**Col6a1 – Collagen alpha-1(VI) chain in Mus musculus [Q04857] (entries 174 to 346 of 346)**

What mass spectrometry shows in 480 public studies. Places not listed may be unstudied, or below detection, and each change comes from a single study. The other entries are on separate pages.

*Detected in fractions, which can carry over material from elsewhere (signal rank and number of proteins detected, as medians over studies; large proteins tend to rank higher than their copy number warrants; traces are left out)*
- adipocytes, extracellular vesicles; #4 of 1800 (1 study)
- tail tendon, soluble fraction; #5 of 2600 (1 study)
- pancreas, extracellular matrix; #3 of 200 (1 study)
- tail tendon, high salt/SDS extract; #10 of 1100 (1 study)
- pancreas, extracellular matrix-enriched fraction; #11 of 1200 (1 study)
- SCLC cells, extracellular vesicles; #18 of 2300 (1 study)
- MC3T3-E1 osteoblasts, extracellular vesicles; #11 of 650 (1 study)
- prostate dorsolateral lobe, extracellular matrix; #15 of 1200 (1 study)
- 3T3-J2 fibroblasts, culture medium; #16 of 1100 (1 study)
- lung, extracellular vesicles; #25 of 2600 (1 study)
- heart, decellularized extracellular matrix; #27 of 2600 (1 study)
- urinary bladder, integral membranes; #23 of 1800 (1 study)
- spleen, amyloid fibrils; #5 of 77 (1 study)
- dermal fibroblasts, extracellular matrix; #8 of 110 (1 study)
- lung, nuclear extract; #87 of 7400 (1 study)
- gonadal white adipocytes, culture medium; #87 of 6900 (1 study)
- MC38 cells, culture medium; #46 of 1800 (1 study)
- heart, amyloid fibrils; #27 of 310 (1 study)
- pancreas, soluble fraction; #98 of 4000 (1 study)
- liver, decellularized extracellular matrix; #15 of 87 (1 study)
- spleen, integral membranes; #78 of 2200 (1 study)
- skeletal muscle, integral membranes; #58 of 1100 (1 study)
- skeletal muscle, insoluble fraction; #84 of 1800 (1 study)
- HEp3 xenograft tumor, extracellular matrix (Homo sapiens with Mus musculus); #28 of 180 (1 study)
- 67NR cells, extracellular vesicles; #50 of 510 (1 study)
- C2C12 cells, extracellular vesicles; #56 of 540 (1 study)
- liver, extracellular matrix; #140 of 2800 (1 study)
- triceps brachii muscle, myofibrillar fraction; #58 of 460 (1 study)
- astrocytes, culture medium; #190 of 3400 (1 study)
- dermal fibroblasts, culture medium; #82 of 510 (3 studies, 59 to 95)
- lung, integral membranes; #170 of 2200 (1 study)
- embryonic fibroblasts, culture medium; #180 of 2300 (2 studies, 93 to 280)
- C2C12 myotubes, culture medium; #140 of 1200 (1 study)
- intestine, integral membranes; #180 of 1900 (1 study)
- fibroblasts, culture medium; #200 of 1900 (2 studies, 110 to 290)
- cultured cancer cell lines, extracellular vesicles; #170 of 1400 (1 study)
- pancreatic cancer cells, culture medium; #250 of 2800 (1 study)
- MIN6 cells, extracellular vesicles; #160 of 1100 (1 study)
- kidney, nuclear extract; #440 of 7200 (1 study)
- brown adipose tissue, mitochondria; #360 of 4300 (1 study)
- skeletal muscle, myofibrillar fraction; #180 of 1100 (1 study)
- heart, membranes; #340 of 3800 (2 studies, 300 to 390)
- triceps brachii muscle, soluble fraction; #150 of 720 (1 study)
- heart, integral membranes; #190 of 1100 (1 study)
- primary myoblasts, cytoplasm; #370 of 3800 (1 study)
- B16-F1 cells, extracellular vesicles; #240 of 1500 (1 study)
- placenta, extracellular vesicles; #240 of 1200 (1 study)
- heart, mitochondria; #320 of 2000 (1 study)
- sciatic nerve, myelin; #230 of 1000 (1 study)
- cytotoxic T cells, extracellular vesicles; #290 of 1500 (1 study)
- blood plasma, extracellular vesicles; #290 of 1500 (1 study)
- B16-F1R2 cells, extracellular vesicles; #300 of 1500 (1 study)
- brain, extracellular vesicles; #500 of 3700 (1 study)
- brain endothelial cells, extracellular vesicles; #580 of 4900 (1 study)
- Renca cells, extracellular vesicles; #250 of 840 (1 study)
- brown adipocytes, mitochondria; #520 of 3200 (1 study)
- B16-F10 cells, extracellular vesicles; #360 of 1500 (1 study)
- 9091 pancreatic cancer cells, culture medium; #540 of 2700 (1 study)
- bone marrow neutrophils, neutrophil extracellular traps (Mus musculus with SFTS virus); #750 of 4200 (1 study)
- spinal cord, insoluble fraction; #800 of 3800 (1 study)
- liver, nuclear extract; #1100 of 6500 (1 study)
- hepatic stellate cells, membranes; #840 of 3900 (1 study)
- embryonic fibroblasts, membranes; #1100 of 3700 (1 study)
- gastrocnemius muscle, soluble fraction; #1100 of 4300 (1 study)
- heart left ventricle, soluble fraction; #1100 of 3800 (1 study)
- brain microvessels, microvascular fragments; #1900 of 9100 (1 study)
- C2C12 cells, cytoplasm; #2000 of 6900 (1 study)

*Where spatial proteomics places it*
- plasma membrane; liver

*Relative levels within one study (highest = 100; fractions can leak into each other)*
- right atrium 100, left atrium 68, right ventricle 32, left ventricle 25
- mesangial cells 100, podocytes 15, glomerular endothelial cells 10
- spleen 100, skeletal muscle 72, lung 68, heart 54, down to telencephalon 26
- kidney 100, liver 48, brain 13
- intestinal smooth muscle 100, intestinal crypt (Paneth cell-enriched) 67, intestinal villus 36
- tendon 100, muscle-tendon junction 28, skeletal muscle 17
- cultured microglia 100, microglia 5, BV-2 cells 5
- kidney 100, liver 57, brain 25
- stomach 100, subcutaneous white adipose tissue 96, lung 89, gonadal adipose tissue 68, down to brain 2
- sciatic nerve 100, paw skin 58, dorsal root ganglion 39, dorsal spinal cord 5
- fractions of 4T1 cells: small extracellular vesicles 100, 2800 g pellet 8, motile vesicles 6, large extracellular vesicles 6, down to blebbisomes 4

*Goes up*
- low-quality vs standard-quality feeder layer, medium at 6 h — conditioned medium of lethally irradiated mouse 3T3-J2 fibroblast feeder cells — 4.1-fold (n=3)
- low-quality vs standard-quality feeder layer, medium at 16 h — conditioned medium of lethally irradiated mouse 3T3-J2 fibroblast feeder cells — 6.7-fold (n=3)
- trametinib plus nintedanib (3 days) vs untreated — secreted proteins in concentrated culture supernatant of mouse 9091 pancreatic cancer cells — 3.3-fold (n=3)
- trametinib plus nintedanib (7 days) vs untreated — secreted proteins in concentrated culture supernatant of mouse 9091 pancreatic cancer cells — 5.4-fold (n=3)
- activated vs naive — primary B cells from mouse lymph nodes — 2.2-fold (n=3)
- anti-CD40 (40 h) vs naive — B cells purified from lymph nodes of adult C57BL/6 mice — 1.6-fold (n=3)
- mannose receptor knockout vs wild type, unchallenged — bronchoalveolar lavage fluid of mice — 5.1-fold
- high-fat diet vs normal chow diet — interscapular brown adipose tissue of mice — 1.7-fold (n=4)
- Psme3 siRNA vs control luciferase siRNA — mouse C2C12 myoblast cells — 2.1-fold (n=2)
- Zbed6 knockout vs wild type — C2C12 mouse myoblast cells — 5.6-fold
- Igf2 GGCT motif deletion vs wild type — C2C12 mouse myoblast cell lysates — 1.7-fold
- T-cadherin siRNA vs control siRNA — C2C12 mouse myotubes — 1.6-fold (n=4)
- neonatal vs normal-hearing adult — cochleae of male BALB/c mice vs cochleae of adult male BALB/c mice — 3.8-fold (n=3)
- treated vs untreated — distal colon of mice — 1.7-fold (n=8)
- 0.3 µM remdesivir plus 6 µM ivermectin vs infected DMSO control — mouse H2.35 liver epithelial cells — 4.3-fold (n=3)
- 10 µM remdesivir vs infected DMSO control — mouse H2.35 liver epithelial cells — 4.9-fold (n=3)
- remdesivir plus ivermectin vs 0.3 µM remdesivir alone, both infected — mouse H2.35 liver epithelial cells — 2.8-fold (n=3)
- remdesivir plus ivermectin vs 6 µM ivermectin alone, both infected — mouse H2.35 liver epithelial cells — 2.5-fold (n=3)
- Ant1 knockout vs wild type — hearts of C57BL/6J mice — 4.9-fold (n=3)
- aged (24 months) vs young (2 months) — decellularized extracellular matrix of heart tissue from mice — 2.4-fold (n=3)
- AAV wild-type Rbm20 vs PBS, in wild-type mice — hearts of mice — 1.5-fold (n=4)
- Rbm20-R636Q homozygous (DCM) vs wild type, both given PBS — hearts of mice — 1.6-fold (n=4)
- unilateral ureteral obstruction vs sham operation — kidney of adult mice — 3.3-fold (n=5)
- old (20 months) vs young (3 months) — left atrium of male C57BL/6J mice — 1.7-fold (n=5)
- old (20 months) vs young (3 months) — left ventricle of male C57BL/6J mice — 1.9-fold (n=5)
- MYC-driven hepatocellular carcinoma (MYC on) vs normal liver (MYC off) — liver of LAP-tTA/tetO-MYC mice — 3.2-fold (n=9)
- advanced NASH (fibrotic) vs normal — liver of mice — 1.9-fold (n=8)
- fast food-mimicking diet vs low-fat diet, both at 22 °C for 24 weeks — liver of adult male mice — 1.5-fold (n=6)
- stiff vs soft collagen matrix, both in anoxia — NIH 3T3 mouse fibroblasts embedded in 3D collagen type I matrices — 2.4-fold (n=3)
- beta-cell Vps41 knockout vs floxed control — pancreatic islets of female mice — 4-fold (n=3)
- old (20 months) vs young (3 months) — right ventricle of male C57BL/6J mice — 1.8-fold (n=5)
- round spermatids vs late diplotene spermatocytes — sorted male germ cells from mouse testis — 2.3-fold (n=3)
- 14-week-old vs 4-week-old females — sciatic nerve of C57BL/6J mice — 1.5-fold (n=3)
- homozygous R349P desmin knock-in vs wild type, type I fibers — laser-microdissected type I fibers of soleus and tibialis anterior muscle from mice — 3-fold (n=3)
- human aromatase overexpression (AROM+) vs wild type — testis of 11-month-old male mice — 7.5-fold (n=3)
- old (20 months) vs young (3 months) — ventricular septum of male C57BL/6J mice — 1.8-fold (n=5)

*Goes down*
- 50 uM H2O2 for 12 h vs untreated — mouse 661W photoreceptor-derived cells — 1.5-fold (n=3)
- anti-IgM + IL-4 (40 h) vs naive — B cells purified from lymph nodes of adult C57BL/6 mice — quantified only in naive (n=3)
- 12 days after Trypanosoma brucei brucei infection vs before infection, in haptoglobin-knockout mice — blood plasma of haptoglobin-knockout mice — 3.7-fold (n=3)
- LPS (10 ng/ml, 24 h) vs untreated — bone marrow-derived macrophages differentiated in vitro with M-CSF from C57BL/6J mice — 2.1-fold (n=4)
- 4 weeks vs 1 week of age — brain of C57BL/6J mice — 1.7-fold (n=9)
- 1 µM angiotensin II vs control — small extracellular vesicles from mouse brain endothelial cells — 1.5-fold (n=3)
- LPS (48 h) vs unchallenged, mannose receptor knockout mice — bronchoalveolar lavage fluid of mice — 1.8-fold
- DSS-induced colitis vs healthy control — colon of adult C57BL/6 mice — 1.7-fold (n=2)
- DSS colitis day 10 vs healthy — decellularized extracellular matrix of colon from mice — 2-fold (n=5)
- DSS colitis day 80 vs healthy — decellularized extracellular matrix of colon from mice — 2.3-fold (n=5)
- 200 nM halofuginone (5 h) vs untreated, in eIF2α S/S cells — mouse embryonic fibroblasts with wild-type eIF2α (S/S) — 1.9-fold (n=2)
- 200 nM halofuginone (5 h) vs untreated, in eIF2α A/A cells — mouse embryonic fibroblasts with non-phosphorylatable eIF2α (S51A, A/A) — 1.4-fold (n=2)
- Clpp knockout vs control, both with non-targeting siRNA — immortalized mouse embryonic fibroblasts — 1.8-fold (n=3)
- Lonp1 siRNA knockdown (48 h) vs non-targeting siRNA — immortalized mouse embryonic fibroblasts — 2.7-fold (n=3)
- Clpp knockout plus Lonp1 knockdown vs control — immortalized mouse embryonic fibroblasts — quantified only in control (n=3)
- Lonp1 siRNA knockdown vs non-targeting siRNA, both in Clpp knockout cells — immortalized mouse embryonic fibroblasts — quantified only in CLPP KO (n=3)
- medium from Atg7 knockout adipocytes vs medium from wild type adipocytes, both on high-fat diet — medium conditioned for 24 h by gonadal white adipose tissue adipocytes from high-fat-diet-fed mice — 1.7-fold (n=4)
- Ssbp1 knockout vs control — ultrapure mitochondria isolated from hearts of 17-week-old mice — 2.7-fold (n=5)
- CMTR1 conditional knockout (Emx1-Cre) vs wild type — hippocampus of 10-week-old male mice — 1.6-fold (n=4)
- wild-type Citrobacter rodentium infection vs uninfected — intestinal epithelial cells isolated from the colon of mice — 1.8-fold (n=2)
- low arginine vs normal arginine medium, both with DMSO — mouse MBEC4 brain microvascular endothelial cells — quantified only in DMSO control (n=3)
- osmotic stress (sucrose 450 mosm/L, 24 h) vs control medium, both mock transfected — mouse embryonic fibroblast (MEF) cells — 3.1-fold (n=5)
- osmotic stress (sucrose 450 mosm/L, 24 h) vs control medium, both Bpgm knockdown — mouse embryonic fibroblast (MEF) cells — 3.4-fold (n=5)
- valinomycin vs vehicle — mouse NIH-3T3 fibroblasts — 1.8-fold (n=3)
- valinomycin with oleic acid vs valinomycin alone — mouse NIH-3T3 fibroblasts — 3.9-fold (n=3)
- cycloheximide vs control — mouse NIH/3T3 fibroblasts — 2.3-fold (n=4)
- BB94 vs DMSO — conditioned medium of cultured pancreatic cancer cells derived from KPCP mouse tumors — 1.8-fold (n=3)
- early diplotene vs late pachytene spermatocytes — sorted male germ cells from mouse testis — quantified only in Late pachytene (n=3)
- cold (5 °C) vs thermoneutral (30 °C), 3 weeks — subcutaneous white adipose tissue of male C57BL/6J mice — 1.5-fold (n=5)
- oim/oim vs wild type, C57BL/6J background — tail tendon of 18-week-old female C57BL/6J mice, high-salt and SDS extract fraction — 2.8-fold (n=3)

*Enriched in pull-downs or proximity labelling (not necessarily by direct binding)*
- C15-TurboID proximity labeling vs 802-TurboID control — streptavidin pull-downs from mouse cells expressing ectromelia virus C15 protein constructs — 2.9-fold (n=5)
- ATG7(2) pull-down vs empty vector pull-down — anti-FLAG pull-downs from Atg7 knockout mouse embryonic fibroblasts — 2.1-fold (n=3)
- BMAL1 pull-down vs IgG, nucleolar fraction at ZT8 — pull-downs from nucleolar fractions of livers of wild-type mice vs pull-downs from pooled nucleoplasmic and nucleolar fractions of livers of wild-type mice — quantified only in BMAL1 NO ZT8 (n=4)
- B2 SINE 5' fragment RNA pull-down vs biotin-only pull-down — sciatic nerve axoplasm of mice, pulled down with biotinylated RNA — 3.8-fold (n=3)
- B2 SINE 3' fragment RNA pull-down vs biotin-only pull-down — sciatic nerve axoplasm of mice, pulled down with biotinylated RNA — 3.4-fold (n=3)

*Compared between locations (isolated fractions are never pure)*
- MoVes vs small EVs — extracellular vesicles from mouse 4T1 breast cancer cells — 12-fold lower (n=3)
- brain capillary fraction vs whole brain lysate — Mus musculus — 28-fold higher (n=4)
- cerebellum vs frontal cortex — Mus musculus — 2.2-fold higher (n=8)
- dorsal spinal cord vs dorsal root ganglia — Mus musculus — 7.1-fold lower (n=6)
- crypt region (Paneth cell-enriched) vs villi — laser-capture microdissected regions of mouse small intestine — 1.8-fold higher (n=3)
- kidney vs brain — Mus musculus — 7.7-fold higher (n=2)
- kidney vs brain — Mus musculus — 3.9-fold higher (n=2)
- kidney vs liver, ZT4 — Mus musculus nuclear extract — 2.9-fold higher (n=3)
- kidney vs liver, ZT7 — Mus musculus nuclear extract — 7.4-fold higher (n=3)
- kidney vs liver, ZT10 — Mus musculus nuclear extract — 2-fold higher (n=3)
- left atrium vs left ventricle — heart tissue of mice — 2.7-fold higher (n=3)
- liver vs brain — Mus musculus — 3.8-fold higher (n=2)
- liver vs brain — Mus musculus — 2.3-fold higher (n=2)
- lung vs liver — Mus musculus membranes — 290-fold higher (n=3)
- lung vs liver, ZT7 — Mus musculus nuclear extract — 17-fold higher (n=3)
- lung vs liver, ZT10 — Mus musculus nuclear extract — 22-fold higher (n=3)
- mesangial cells vs endothelial cells — Mus musculus — 8.8-fold higher (n=5)
- right atrium vs right ventricle — heart tissue of mice — 3.1-fold higher (n=3)
- type IIx vs type I fibers — myosin-heavy-chain-immunolabeled, laser-microdissected skeletal muscle fibers from soleus and tibialis anterior of wild-type mice — 1.6-fold lower (n=13)
- epithelial cell-enriched fraction vs whole jejunum tissue — Mus musculus — 14-fold lower (n=9)
- exosomes vs parental cell lysate — Mus musculus T-cell blasts — quantified only in CD8 exosomes (n=3)
- tendon vs central muscle — soleus muscle of mice, dissected into parts — 5.8-fold higher (n=4)
- tendon vs muscle-tendon junction — soleus muscle of mice, dissected into parts — 3.3-fold higher (n=4)